Title: TRHDE, Thyrotropin-releasing hormone-degrading ectoenzyme, Homo sapiens

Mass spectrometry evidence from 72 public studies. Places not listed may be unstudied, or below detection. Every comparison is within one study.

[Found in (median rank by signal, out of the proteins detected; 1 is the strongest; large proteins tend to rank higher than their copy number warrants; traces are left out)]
* urine [rank 630 of 2000 (7 studies, 360 to 1300)]
* NIH:OVCAR-3 cells [rank 1500 of 4900 (1 study)]
* TIG-3 cells [rank 1800 of 6700 (1 study)]
* white matter [rank 2000 of 6900 (1 study)]
* proximal tubular epithelial cells [rank 2000 of 6400 (1 study)]
* MRC-5 cells [rank 1800 of 4700 (2 studies, 1500 to 2100)]
* BJ-5ta cells [rank 2200 of 6400 (1 study)]
* iPSC-derived cortical neurons [rank 1900 of 4600 (1 study)]
* MRC-5 cells (Homo sapiens with Simian adenovirus Y25 with Severe acute respiratory syndrome coronavirus 2) [rank 2100 of 5900 (1 study)]
* BJ fibroblasts [rank 1400 of 2500 (1 study)]
* IMR-90 cells [rank 2600 of 7500 (1 study)]
* OVCAR-3 cells [rank 2800 of 8700 (2 studies, 1500 to 4100)]
* SK-MEL-147 cells [rank 3000 of 8000 (1 study)]
* SEM cells [rank 3100 of 8100 (1 study)]
* mesangial cells [rank 2900 of 6800 (1 study)]
* CA1 region of hippocampus [rank 2600 of 5300 (1 study)]
* bone marrow mesenchymal stem cells [rank 3100 of 7100 (1 study)]
* HFF-1 cells [rank 3400 of 7200 (2 studies, 2000 to 4700)]
* HFFF-TERT fibroblasts (Homo sapiens with human cytomegalovirus) [rank 3100 of 5800 (1 study)]
* giant cell tumor of bone cells [rank 3500 of 7000 (1 study)]
* hippocampus [rank 3000 of 5300 (1 study)]
* HT-1080 cells [rank 3900 of 8500 (2 studies, 3600 to 4200)]
* SNU-423 cells [rank 3500 of 6600 (1 study)]
* HFF-1 cells (Homo sapiens with Human betaherpesvirus 5) [rank 3200 of 5100 (1 study)]
* osteoblasts [rank 3800 of 7100 (1 study)]
* osteosarcoma cells [rank 3800 of 7100 (1 study)]
* skin fibroblasts [rank 3700 of 6500 (2 studies, 1800 to 5500)]
* prefrontal cortex [rank 4200 of 8500 (1 study)]
* cultured adipocytes [rank 3600 of 6000 (1 study)]
* cerebral cortex [rank 3700 of 6100 (2 studies, 3500 to 3800)]
* A375 cells [rank 3900 of 7100 (2 studies, 3500 to 4400)]
* temporal cortex [rank 3400 of 5300 (1 study)]
* HFFF2 cells [rank 3900 of 6700 (1 study)]
* frontal cortex [rank 3600 of 5500 (2 studies, 2800 to 4400)]
* A375R cells [rank 3700 of 5600 (1 study)]
* HAP1 cells [rank 4200 of 7100 (1 study)]
* U2OS cells [rank 4900 of 8700 (1 study)]
* hTERT RPE-1 cells [rank 5100 of 7800 (2 studies, 4500 to 5700)]
* foreskin fibroblasts [rank 5500 of 9000 (1 study)]

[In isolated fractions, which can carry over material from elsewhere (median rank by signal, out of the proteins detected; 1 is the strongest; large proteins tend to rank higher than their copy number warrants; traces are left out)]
* HFFF-TERT fibroblasts, cell surface [rank 48 of 1900 (2 studies, 44 to 51)]
* SEM cells, cell surface [rank 84 of 2400 (1 study)]
* endometrial stromal cells, culture medium [rank 150 of 620 (1 study)]
* THP-1 cells, cell surface [rank 150 of 540 (1 study)]
* urine, extracellular vesicles [rank 470 of 2200 (2 studies, 290 to 650)]
* WI-26 fibroblasts, culture medium [rank 520 of 2000 (1 study)]
* fibroblasts, organelles [rank 1800 of 6700 (1 study)]

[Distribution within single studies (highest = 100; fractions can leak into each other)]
* SK-BR-3 cells 100, HCC1569 cells 30, LCC2 cells 21, HCC1954 cells 19, down to HCC1187 cells 14
* SEM cells cell surface 100, KOPN-8 cells cell surface 1, TOM-1 cells cell surface 1, BEL-1 cells cell surface 1, down to EBV B lymphoblastoid cells cell surface 1
* SEM cells 100, 697 cells 76, MOLT-16 cells 22, KARPAS-45 cells 19, down to MOLT-14 cells 5
* RPE1 cells 100, U2OS cells 12, HCT116 cells 9, HEK293T cells 3
* SK-MEL-147 cells 100, LPS141 cells 18
* NIH:OVCAR-3 cells 100, ES-2 cells 20, A2780 cells 7, SK-OV-3 cells 3

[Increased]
* BRAF-inhibitor-resistant human A375R melanoma cells selected with PLX4032 vs human A375 melanoma cells; BRAF-inhibitor-resistant A375R vs parental A375, both DMSO-treated: 2.4x (n=4)
* human A673 Ewing sarcoma cells; 3D culture vs 2D adherent culture, control shGFP cells: 1.3x (n=3)
* human CHLA-25 Ewing sarcoma cells with doxycycline-inducible EWSR1-ERG shRNA; doxycycline-induced EWSR1-ERG knockdown vs untreated: 1.9x (n=3)
* H9 human embryonic stem cells differentiating into induced neurons by NGN2 induction; day 4 vs day 0 of neuronal differentiation: 1.4x (n=2)
* H9 human embryonic stem cells differentiating into induced neurons by NGN2 induction; day 6 vs day 0 of neuronal differentiation: 4.6x (n=2)
* H9 human embryonic stem cells differentiating into induced neurons by NGN2 induction; day 8 vs day 0 of neuronal differentiation: 9.5x (n=2)
* H9 human embryonic stem cells differentiating into induced neurons by NGN2 induction; day 10 vs day 0 of neuronal differentiation: 18x (n=2)
* H9 human embryonic stem cells differentiating into induced neurons by NGN2 induction; day 12 vs day 0 of neuronal differentiation: 29x (n=2)
* human NGN3-inducible iPSC-derived neurons (NGN3m line) differentiated in culture; day 5 vs day 3 of doxycycline-induced NGN3 differentiation: quantified only in Day 5 (n=3)
* human JMSU1 bladder cancer cells; erdafitinib-resistant vs parental: 2.8x (n=3)
* human K029A melanoma cells; chronic BRAF-inhibitor resistant vs parental, both DMSO-treated: 4.5x (n=3)
* human K029A melanoma cells; pitavastatin plus GGPP vs pitavastatin alone, in BRAF-inhibitor resistant cells: 1.5x (n=3)
* human K562 chronic myeloid leukemia cells and their imatinib-resistant derivative ImR; imatinib-resistant ImR vs parental K562, both drug-free: 2.8x (n=4)
* in vitro differentiated human SGBS adipocytes; rosiglitazone vs DMSO (4 days): 2.2x (n=4)
* in vitro differentiated human SGBS adipocytes; 10 µM TBBPS vs DMSO (4 days): 1.9x (n=4)
* in vitro differentiated human SGBS adipocytes; 10 µM TCBPS vs DMSO (4 days): 1.6x (n=4)
* in vitro differentiated human SGBS adipocytes; rosiglitazone vs DMSO (8 days): 1.8x (n=3); this study has 2 more such comparisons

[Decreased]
* BRAF-inhibitor-resistant human A375R melanoma cells selected with PLX4032; CR-1-31-B (10 nM, 36 h) vs DMSO: 1.5x (n=4)
* high-abundance-protein-depleted serum from adult humans; COVID-19 patients vs healthy controls: 1.3x (n=7)
* human Calu-3 lung adenocarcinoma cells; ancestral SARS-CoV-2 (3 days) vs UV-inactivated ancestral virus: 1.3x (n=3)
* human CHLA-10 Ewing sarcoma cells with doxycycline-inducible EWSR1-FLI1 shRNA; doxycycline-induced EWSR1-FLI1 knockdown vs untreated: 3.3x (n=3)
* human HFF-1 foreskin fibroblasts; HCMV infection (48 h) vs mock, in wild-type cells: 3.7x (n=4)
* human HFF-1 foreskin fibroblasts; HCMV infection (72 h) vs mock, in wild-type cells: 4.6x (n=4)
* human HFF-1 foreskin fibroblasts; HCMV infection (48 h) vs mock, in ZAP knockout cells: 3x (n=4)
* human HFF-1 foreskin fibroblasts; HCMV infection (72 h) vs mock, in ZAP knockout cells: 4.3x (n=4)
* human HFFF-TERT fibroblasts, cell-surface glycoprotein enrichment; vaccinia virus infection (18 h) vs mock: 1.5x (n=2)
* proliferative early-passage human IMR90 lung fibroblasts; Inflachromene (5 days) vs untreated: 1.8x (n=3)
* proliferative early-passage human IMR90 lung fibroblasts; serum starvation (0.01% FBS, 1 day) vs complete medium: 2.9x (n=3)
* proliferative early-passage human IMR90 lung fibroblasts; hydrogen peroxide (2 h, lysed 24 h later) vs untreated: 1.7x (n=3)
* human KOLF2.1J iPSCs differentiated into neurons in culture; day 3 of neuronal differentiation vs undifferentiated iPSCs: 18x (n=5)
* human KOLF2.1J iPSCs differentiated into neurons in culture; day 7 of neuronal differentiation vs undifferentiated iPSCs: 4.5x (n=5)
* human KOLF2.1J iPSCs differentiated into neurons in culture; day 10 of neuronal differentiation vs undifferentiated iPSCs: 5.9x (n=5)
* human KOLF2.1J iPSCs differentiated into neurons in culture; day 14 of neuronal differentiation vs undifferentiated iPSCs: 8.7x (n=5); this study has 2 more such comparisons
* human K029A melanoma cells; pitavastatin (24 h) vs DMSO, in BRAF-inhibitor resistant cells: 1.5x (n=3)
* human PC3 cells; compound T (48 h) vs DMSO: quantified only in PC3 DMSO (n=3)
* human POE Ewing sarcoma cells with doxycycline-inducible EWSR1-FLI1 shRNA; doxycycline-induced EWSR1-FLI1 knockdown vs untreated: 1.7x (n=3)
* human RD-ES Ewing sarcoma cells with doxycycline-inducible EWSR1-FLI1 shRNA; doxycycline-induced EWSR1-FLI1 knockdown vs untreated: 3.3x (n=3)
* human RH-1 Ewing sarcoma cells with doxycycline-inducible EWSR1-FLI1 shRNA; doxycycline-induced EWSR1-FLI1 knockdown vs untreated: 1.9x (n=3)
* human SEM B-cell acute lymphoblastic leukemia cells carrying an auxin-inducible degron on CTCF; CTCF degradation by IAA (24 h) vs untreated: 1.9x (n=3)
* human SEM B-cell acute lymphoblastic leukemia cells carrying an auxin-inducible degron on CTCF; CTCF degradation by IAA (48 h) vs untreated: 1.9x (n=3)
* human SK-ES-1 Ewing sarcoma cells with doxycycline-inducible EWSR1-FLI1 shRNA; doxycycline-induced EWSR1-FLI1 knockdown vs untreated: 3.1x (n=3)
* human THP-1 monocytic cells; 40 nM bis-HTE-dd-cGAMP for 18 h vs untreated: 1.7x (n=4)
* secreted proteins in culture medium of human WI-26 fibroblasts; GRASP55 knockout vs wild type: 1.7x (n=4)
* human WI-38 fibroblast cells; aging vs control: 1.7x

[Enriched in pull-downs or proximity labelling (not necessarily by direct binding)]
* human cerebrospinal fluid peptides in the flow-through of mixed-mode anion exchange glycopeptide enrichment; nanoparticle set B enrichment vs no nanoparticles: 15x (n=2)

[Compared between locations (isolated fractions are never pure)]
* Homo sapiens; KURAMOCHI vs NIHOVCAR3 cells: quantified only in NIHOVCAR3 (n=6)